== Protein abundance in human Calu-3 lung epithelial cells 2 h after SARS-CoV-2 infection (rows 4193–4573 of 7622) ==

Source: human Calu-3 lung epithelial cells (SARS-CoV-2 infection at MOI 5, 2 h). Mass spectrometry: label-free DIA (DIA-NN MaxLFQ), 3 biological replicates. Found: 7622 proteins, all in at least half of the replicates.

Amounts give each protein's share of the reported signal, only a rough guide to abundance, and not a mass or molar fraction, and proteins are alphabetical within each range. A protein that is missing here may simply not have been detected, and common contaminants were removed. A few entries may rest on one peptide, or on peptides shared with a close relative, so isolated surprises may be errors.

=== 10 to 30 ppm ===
AASS Alpha-aminoadipic semialdehyde synthase, mitochondrial
ABCC3 ATP-binding cassette sub-family C member 3
ACTR10 Actin-related protein 10
ADAM28 Disintegrin and metalloproteinase domain-containing protein 28
AGPAT3 1-acyl-sn-glycerol-3-phosphate acyltransferase gamma
AIF1L Allograft inflammatory factor 1-like
AKT2 RAC-beta serine/threonine-protein kinase
ALAD Delta-aminolevulinic acid dehydratase
ANKRD54 Ankyrin repeat domain-containing protein 54
ANKS3 Ankyrin repeat and SAM domain-containing protein 3
ANXA13 Annexin A13
APH1A Gamma-secretase subunit APH-1A
ARB2A Cotranscriptional regulator ARB2A
ARFGEF3 Brefeldin A-inhibited guanine nucleotide-exchange protein 3
ARFIP2 Arfaptin-2
ARHGAP29 Rho GTPase-activating protein 29
ARMC1 Armadillo repeat-containing protein 1
ARMCX3 Armadillo repeat-containing X-linked protein 3
ARRDC1 Arrestin domain-containing protein 1
ASAP2 Arf-GAP with SH3 domain, ANK repeat and PH domain-containing protein 2
ASCC1 Activating signal cointegrator 1 complex subunit 1
ATG9A Autophagy-related protein 9A
ATP11A Phospholipid-transporting ATPase IH
ATP7A Copper-transporting ATPase 1
ATP8B1 Phospholipid-transporting ATPase IC
ATRX Transcriptional regulator ATRX
ATXN3 Ataxin-3
AXL Tyrosine-protein kinase receptor UFO
B4GALT3 Beta-1,4-galactosyltransferase 3
BAZ2A Bromodomain adjacent to zinc finger domain protein 2A
BCL7A B-cell CLL/lymphoma 7 protein family member A
BIN3 Bridging integrator 3
BLTP3A Bridge-like lipid transfer protein family member 3A
BNIP1 Vesicle transport protein SEC20
BRD4 Bromodomain-containing protein 4
BSDC1 BSD domain-containing protein 1
CA12 Carbonic anhydrase 12
CASP4 Caspase-4
CAVIN1 Caveolae-associated protein 1
CBLIF Cobalamin binding intrinsic factor
CCDC12 Coiled-coil domain-containing protein 12
CCDC137 Coiled-coil domain-containing protein 137
CCDC9B Coiled-coil domain-containing protein 9B
CCM2 Cerebral cavernous malformations 2 protein
CCNB1 G2/mitotic-specific cyclin-B1
CCNC Cyclin-C
CD58 Lymphocyte function-associated antigen 3
CDC27 Cell division cycle 27, isoform CRA_c
CDC42BPA Serine/threonine-protein kinase MRCK alpha
CDC42EP4 Cdc42 effector protein 4
CDK11B Cyclin-dependent kinase 11B
CDKN2A Cyclin-dependent kinase inhibitor 2A
CDS2 Phosphatidate cytidylyltransferase 2
CEBPB CCAAT/enhancer-binding protein beta
CEP350 Centrosome-associated protein 350
CEP41 Centrosomal protein of 41 kDa
CHAMP1 Chromosome alignment-maintaining phosphoprotein 1
CHKA Choline kinase alpha
CHM Rab proteins geranylgeranyltransferase component A 1
CIAO3 Cytosolic iron-sulfur assembly component 3
CIR1 Corepressor interacting with RBPJ 1
CLGN Calmegin
CLP1 Polyribonucleotide 5'-hydroxyl-kinase Clp1
CMC2 COX assembly mitochondrial protein 2 homolog
COG6 Conserved oligomeric Golgi complex subunit 6
COL22A1 Collagen alpha-1(XXII) chain
COMMD5 COMM domain-containing protein 5
CRELD1 Protein disulfide isomerase CRELD1
CTCF Transcriptional repressor CTCF
CUL4A Cullin-4A
CUX1 Protein CASP
CWC25 Pre-mRNA-splicing factor CWC25 homolog
CXorf38 Uncharacterized protein CXorf38
D2HGDH D-2-hydroxyglutarate dehydrogenase, mitochondrial
DAB2IP Disabled homolog 2-interacting protein
DAGLB Diacylglycerol lipase-beta
DAPK1 Death-associated protein kinase 1
DDB2 DNA damage-binding protein 2
DDX20 Probable ATP-dependent RNA helicase DDX20
DDX49 Probable ATP-dependent RNA helicase DDX49
DENND4A C-myc promoter-binding protein
DENND4C DENN domain-containing protein 4C
DERL2 Derlin-2
DGAT1 Diacylglycerol O-acyltransferase 1
DHX29 ATP-dependent RNA helicase DHX29
DHX8 ATP-dependent RNA helicase DHX8
DIAPH2 Protein diaphanous homolog 2
DMAC2L ATP synthase subunit s, mitochondrial
DNAJC5 DnaJ homolog subfamily C member 5
DNASE2 Deoxyribonuclease-2-alpha
DOCK7 Dedicator of cytokinesis protein 7
DOLPP1 Dolichyldiphosphatase 1
DPH1 2-(3-amino-3-carboxypropyl)histidine synthase subunit 1
DUSP23 Dual specificity protein phosphatase 23
EED Polycomb protein EED
EIF1 Eukaryotic translation initiation factor 1
EIF4E2 Eukaryotic translation initiation factor 4E type 2
EPB41 Protein 4.1
EXOC6B Exocyst complex component 6B
EXOSC1 Exosome complex component CSL4
FAM169A Soluble lamin-associated protein of 75 kDa
FAM83B Protein FAM83B
FAM8A1 Protein FAM8A1
FAR2 Fatty acyl-CoA reductase 2
FASTKD5 FAST kinase domain-containing protein 5, mitochondrial
FAT3 Protocadherin Fat 3
FBXO3 F-box only protein 3
FHIP1A FHF complex subunit HOOK-interacting protein 1A
FHL3 Four and a half LIM domains protein 3
FNBP4 Formin-binding protein 4
FNDC3A Fibronectin type-III domain-containing protein 3A
FOXP4 Forkhead box protein P4
FSIP2 Fibrous sheath-interacting protein 2
GALT Galactose-1-phosphate uridylyltransferase
GAN Gigaxonin
GATA6 Transcription factor GATA-6
GEMIN2 Gem-associated protein 2
GEMIN6 Gem-associated protein 6
GFER FAD-linked sulfhydryl oxidase ALR
GIT1 ARF GTPase-activating protein GIT1
GLIPR1 Glioma pathogenesis-related protein 1
GLUL Glutamine synthetase
GNA13 Guanine nucleotide-binding protein subunit alpha-13
GOLGA4 Golgin subfamily A member 4
GOLGA7 Golgin subfamily A member 7
GPALPP1 GPALPP motifs-containing protein 1
GPAT4 Glycerol-3-phosphate acyltransferase 4
GPR39 G-protein coupled receptor 39
GRK2 Beta-adrenergic receptor kinase 1
GTF2E2 Transcription initiation factor IIE subunit beta
GTF2H4 General transcription factor IIH subunit 4
GUSB Beta-glucuronidase
H1-2 Histone H1.2
H6PD GDH/6PGL endoplasmic bifunctional protein
HDAC3 Histone deacetylase 3
HEATR5B HEAT repeat-containing protein 5B
HEBP1 Heme-binding protein 1
HEMK2 Methyltransferase HEMK2
HIRIP3 HIRA-interacting protein 3
HNF1B Hepatocyte nuclear factor 1-beta
HOOK3 Protein Hook homolog 3
HTT Huntingtin
ICA1 Islet cell autoantigen 1
INTS3 Integrator complex subunit 3
INTS9 Integrator complex subunit 9
IPO13 Importin-13
IRF2BPL Probable E3 ubiquitin-protein ligase IRF2BPL
JTB Protein JTB
JUND Transcription factor JunD
KAT7 Histone acetyltransferase KAT7
KCNK10 Potassium channel subfamily K member 10
KDELR3 ER lumen protein-retaining receptor 3
KIDINS220 Kinase D-interacting substrate of 220 kDa
KIF11 Kinesin-like protein KIF11
KIF3B Kinesin-like protein KIF3B
KLHDC7A Kelch domain-containing protein 7A
KMT2A Histone-lysine N-methyltransferase 2A
KRI1 Protein KRI1 homolog
L1RE1 LINE-1 retrotransposable element ORF1 protein
LAMTOR4 Ragulator complex protein LAMTOR4
LDAF1 Lipid droplet assembly factor 1
LENG8 Leukocyte receptor cluster member 8
LIG1 DNA ligase 1
LIMD1 LIM domain-containing protein 1
LMTK2 Serine/threonine-protein kinase LMTK2
LRRFIP2 Leucine-rich repeat flightless-interacting protein 2
LTV1 Protein LTV1 homolog
MANEA Glycoprotein endo-alpha-1,2-mannosidase
MAP2K7 Dual specificity mitogen-activated protein kinase kinase 7
MAP3K11 Mitogen-activated protein kinase kinase kinase 11
MAPK9 Mitogen-activated protein kinase 9
MAPKAPK2 MAP kinase-activated protein kinase 2
MAPKAPK3 MAP kinase-activated protein kinase 3
MARCHF6 E3 ubiquitin-protein ligase MARCHF6
MCL1 Induced myeloid leukemia cell differentiation protein Mcl-1
MCM3AP Germinal-center associated nuclear protein
MCMBP Mini-chromosome maintenance complex-binding protein
MDK Midkine
MED24 Mediator of RNA polymerase II transcription subunit 24
MEF2A Myocyte-specific enhancer factor 2A
METTL9 Protein-L-histidine N-pros-methyltransferase
MFSD1 Lysosomal dipeptide transporter MFSD1
MFSD6 Major facilitator superfamily domain-containing protein 6
MGAT3 Beta-1,4-mannosyl-glycoprotein 4-beta-N-acetylglucosaminyltransferase
MICAL1 [F-actin]-monooxygenase MICAL1
MICAL3 [F-actin]-monooxygenase MICAL3
MICALL1 MICAL-like protein 1
MICU2 Calcium uptake protein 2, mitochondrial
MINDY3 Ubiquitin carboxyl-terminal hydrolase MINDY-3
MKRN2 E3 ubiquitin-protein ligase makorin-2
MLH1 DNA mismatch repair protein Mlh1
MNAT1 CDK-activating kinase assembly factor MAT1
MOV10 Helicase MOV-10
MRPL30 Large ribosomal subunit protein uL30m
MT-ND3 NADH-ubiquinone oxidoreductase chain 3
MTHFSD Methenyltetrahydrofolate synthase domain-containing protein
MTM1 Myotubularin
MTMR12 Myotubularin-related protein 12
MTX3 Metaxin-3
MYD88 Myeloid differentiation primary response protein MyD88
MYO10 Unconventional myosin-X
MYO19 Unconventional myosin-XIX
MYO5C Unconventional myosin-Vc
MYOM1 Myomesin-1
NAA30 N-alpha-acetyltransferase 30
NCBP3 Nuclear cap-binding protein subunit 3
NCOR2 Nuclear receptor corepressor 2
NECTIN3 Nectin-3
NEMP1 Nuclear envelope integral membrane protein 1
NES Nestin
NGLY1 Peptide-N(4)-(N-acetyl-beta-glucosaminyl)asparagine amidase
NID2 Nidogen-2
NIPBL Nipped-B-like protein
NKRF NF-kappa-B-repressing factor
NMNAT1 Nicotinamide/nicotinic acid mononucleotide adenylyltransferase 1
NOL7 U3 small nucleolar RNA-associated protein NOL7
NUB1 NEDD8 ultimate buster 1
NUBPL Iron-sulfur cluster transfer protein NUBPL
NUDT2 Bis(5'-nucleosyl)-tetraphosphatase [asymmetrical]
OGFOD1 Prolyl 3-hydroxylase OGFOD1
ORAI1 Calcium release-activated calcium channel protein 1
ORC5 Origin recognition complex subunit 5
P3H1 Prolyl 3-hydroxylase 1
P4HTM Transmembrane prolyl 4-hydroxylase
PAK1IP1 p21-activated protein kinase-interacting protein 1
PANK4 4'-phosphopantetheine phosphatase
PAXBP1 PAX3- and PAX7-binding protein 1
PCID2 PCI domain-containing protein 2
PEX3 Peroxisomal biogenesis factor 3
PHF3 PHD finger protein 3
PHKG2 Phosphorylase b kinase gamma catalytic chain, liver/testis isoform
PHRF1 PHD and RING finger domain-containing protein 1
PI4K2B Phosphatidylinositol 4-kinase type 2-beta
PICK1 PRKCA-binding protein
PITHD1 PITH domain-containing protein 1
PKN1 Serine/threonine-protein kinase N1
PLEKHA1 Pleckstrin homology domain-containing family A member 1
POFUT2 GDP-fucose protein O-fucosyltransferase 2
POLD2 DNA polymerase delta subunit 2
POLRMT DNA-directed RNA polymerase, mitochondrial
POM121C Nuclear envelope pore membrane protein POM 121C
POP4 Ribonuclease P protein subunit p29
POSTN Periostin
PPFIBP2 Liprin-beta-2
PPP1R12C Protein phosphatase 1 regulatory subunit 12C
PPP1R18 Phostensin
PPP1R21 Protein phosphatase 1 regulatory subunit 21
PPP1R3D Protein phosphatase 1 regulatory subunit 3D
PPP1R9B Neurabin-2
PRCC Proline-rich protein PRCC
PREPL Prolyl endopeptidase-like
PRKAB1 5'-AMP-activated protein kinase subunit beta-1
PRMT3 Protein arginine N-methyltransferase 3
PTDSS2 Phosphatidylserine synthase 2
PTPRJ Receptor-type tyrosine-protein phosphatase eta
PUM2 Pumilio homolog 2
QNG1 Queuosine 5'-phosphate N-glycosylase/hydrolase
QRSL1 Glutamyl-tRNA(Gln) amidotransferase subunit A, mitochondrial
QSOX2 Sulfhydryl oxidase 2
RAB12 Ras-related protein Rab-12
RAB22A Ras-related protein Rab-22A
RABEP2 Rab GTPase-binding effector protein 2
RABEPK Rab9 effector protein with kelch motifs
RAD1 Cell cycle checkpoint protein RAD1
RB1 Retinoblastoma-associated protein
RBFOX2 RNA binding protein fox-1 homolog 2
RBM5 RNA-binding protein 5
RBP1 Retinol-binding protein 1
RDH10 Retinol dehydrogenase 10
RLIG1 RNA ligase 1
RMDN3 Regulator of microtubule dynamics protein 3
RNF114 E3 ubiquitin-protein ligase RNF114
RNF170 E3 ubiquitin-protein ligase RNF170
RNF214 RING finger protein 214
RNF31 E3 ubiquitin-protein ligase RNF31
RNGTT mRNA-capping enzyme
RP9 Retinitis pigmentosa 9 protein
RPP25 Ribonuclease P protein subunit p25
RPP40 Ribonuclease P protein subunit p40
RPS19BP1 Active regulator of SIRT1
RRAS2 Ras-related protein R-Ras2
RSL24D1 Probable ribosome biogenesis protein RLP24
RTF1 RNA polymerase-associated protein RTF1 homolog
RTF2 Replication termination factor 2
RTN4IP1 NAD(P)H oxidoreductase RTN4IP1, mitochondrial
SAP130 Histone deacetylase complex subunit SAP130
SBNO1 Protein strawberry notch homolog 1
SCD5 Stearoyl-CoA desaturase 5
SCOC Short coiled-coil protein
SDE2 Splicing regulator SDE2
SEC24B Protein transport protein Sec24B
SELENOI Ethanolaminephosphotransferase 1
SETD7 Histone-lysine N-methyltransferase SETD7
SETDB1 Histone-lysine N-methyltransferase SETDB1
SFXN2 Sideroflexin-2
SLC1A4 Neutral amino acid transporter A
SLC39A1 Zinc transporter ZIP1
SLC4A7 Sodium bicarbonate cotransporter 3
SLC52A2 Solute carrier family 52, riboflavin transporter, member 2
SMAD2 Mothers against decapentaplegic homolog 2
SMAP2 Stromal membrane-associated protein 2
SMG9 Nonsense-mediated mRNA decay factor SMG9
SMYD2 N-lysine methyltransferase SMYD2
SMYD5 Protein-lysine N-trimethyltransferase SMYD5
SNX4 Sorting nexin-4
SNX8 Sorting nexin-8
SOWAHC Ankyrin repeat domain-containing protein SOWAHC
SRSF4 Serine/arginine-rich splicing factor 4
STARD3NL STARD3 N-terminal-like protein
STARD9 StAR-related lipid transfer protein 9
STAT5B Signal transducer and activator of transcription 5B
STAU2 Double-stranded RNA-binding protein Staufen homolog 2
STK4 Serine/threonine-protein kinase 4
STX3 Syntaxin-3
STX8 Syntaxin-8
SUMO2 Small ubiquitin-related modifier 2
TACO1 Translational activator of cytochrome c oxidase 1
TAF7 Transcription initiation factor TFIID subunit 7
TBC1D10A TBC1 domain family member 10A
TBC1D10B TBC1 domain family member 10B
TBC1D23 TBC1 domain family member 23
TBC1D4 TBC1 domain family member 4
TDP2 Tyrosyl-DNA phosphodiesterase 2
TERF2 Telomeric repeat-binding factor 2
THAP11 THAP domain-containing protein 11
TIMM10 Mitochondrial import inner membrane translocase subunit Tim10
TIMP1 Metalloproteinase inhibitor 1
TMA16 Translation machinery-associated protein 16
TMEM126B Complex I assembly factor TMEM126B, mitochondrial
TMEM181 Transmembrane protein 181
TMEM245 Transmembrane protein 245
TMEM259 Membralin
TMEM51 Transmembrane protein 51
TMEM59 Transmembrane protein 59
TMEM9 Proton-transporting V-type ATPase complex assembly regulator TMEM9
TNIP1 TNFAIP3-interacting protein 1
TP53BP2 Apoptosis-stimulating of p53 protein 2
TRIM47 E3 ubiquitin-protein ligase TRIM47
TRIP4 Activating signal cointegrator 1
TRMT61B tRNA (adenine(58)-N(1))-methyltransferase, mitochondrial
TRRAP Transformation/transcription domain-associated protein
TSC22D2 TSC22 domain family protein 2
TSPAN1 Tetraspanin-1
TSR2 Pre-rRNA-processing protein TSR2 homolog
TTC39C Tetratricopeptide repeat protein 39C
TTC5 Tetratricopeptide repeat protein 5
TUBB2A Tubulin beta-2A chain
TUBGCP2 Gamma-tubulin complex component 2
UACA Uveal autoantigen with coiled-coil domains and ankyrin repeats
UBL5 Ubiquitin-like protein 5
UBR2 E3 ubiquitin-protein ligase UBR2
UCKL1 Uridine-cytidine kinase-like 1
UNC13D Protein unc-13 homolog D
UPF2 Regulator of nonsense transcripts 2
USE1 Vesicle transport protein USE1
USP13 Ubiquitin carboxyl-terminal hydrolase 13
USP19 Ubiquitin carboxyl-terminal hydrolase 19
USP34 Ubiquitin carboxyl-terminal hydrolase 34
VARS2 Valine--tRNA ligase, mitochondrial
VCPIP1 Deubiquitinating protein VCPIP1
VIPAS39 Spermatogenesis-defective protein 39 homolog
VPS11 Vacuolar protein sorting-associated protein 11 homolog
WARS2 Tryptophan--tRNA ligase, mitochondrial
WDHD1 WD repeat and HMG-box DNA-binding protein 1
WNK1 Serine/threonine-protein kinase WNK1
XXYLT1 Xyloside xylosyltransferase 1
YRDC Threonylcarbamoyl-AMP synthase
ZC3HC1 Zinc finger C3HC-type protein 1
ZDHHC13 Palmitoyltransferase ZDHHC13
ZDHHC5 Palmitoyltransferase ZDHHC5
ZFTRAF1 Zinc finger TRAF-type-containing protein 1
ZHX2 Zinc fingers and homeoboxes protein 2
ZMAT2 Zinc finger matrin-type protein 2
ZMYM4 Zinc finger MYM-type protein 4
ZNF148 Zinc finger protein 148
ZNF512 Zinc finger protein 512
ZNF512B Zinc finger protein 512B
ZNF830 Zinc finger protein 830
ZNFX1 NFX1-type zinc finger-containing protein 1
ZNHIT2 Zinc finger HIT domain-containing protein 2
ZW10 Centromere/kinetochore protein zw10 homolog